Felis catus AP3M1 – AP-3 complex subunit mu-1

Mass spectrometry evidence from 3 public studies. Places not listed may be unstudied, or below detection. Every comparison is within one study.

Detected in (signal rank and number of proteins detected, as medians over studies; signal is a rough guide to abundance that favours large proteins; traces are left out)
- blood serum; #1100 of 1600 (1 study)
- renal medulla; #1600 of 2400 (1 study)
- renal cortex; #1700 of 2600 (1 study)
- oocytes; #2200 of 3200 (1 study)